SMYD1 SET and MYND domain containing 1 in Equus caballus

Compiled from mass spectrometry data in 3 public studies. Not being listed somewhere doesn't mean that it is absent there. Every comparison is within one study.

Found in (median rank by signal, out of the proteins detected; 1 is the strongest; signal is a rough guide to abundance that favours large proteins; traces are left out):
  right ventricle | rank 450 of 4600 (1 study)
  right atrium | rank 540 of 3900 (2 studies, 360 to 730)
  left ventricle | rank 640 of 3600 (2 studies, 540 to 750)
  left atrium | rank 670 of 3100 (3 studies, 400 to 790)